## Staphylococcus aureus nrdI, Protein NrdI

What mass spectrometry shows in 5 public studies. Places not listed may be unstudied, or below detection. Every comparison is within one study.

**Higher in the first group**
  A549 cell infection environment vs TSB medium [ciprofloxacin-sensitive Staphylococcus aureus (strain NCTC 8325 background)]: 1.6× (n=3)

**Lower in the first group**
  monensin-resistant mutant 1 vs susceptible parent strain [Staphylococcus aureus USA300 JE2 strains grown in Mueller-Hinton broth]: 1.5× (n=2)
  monensin-resistant mutant 3 vs susceptible parent strain [Staphylococcus aureus USA300 JE2 strains grown in Mueller-Hinton broth]: 1.5× (n=2)
  3.13 µM I16 vs DMSO, exponential phase [Staphylococcus aureus NCTC 8325 cultures in exponential growth phase]: 3.4× (n=3)
  6 µM L15 (5 h) vs DMSO [Staphylococcus aureus USA300 Lac (JE2) cells]: 2.5× (n=4)
  cefazolin (16 µg/mL) vs untreated [Staphylococcus aureus USA300 JE2 cultures in BHI broth]: 1.5× (n=3)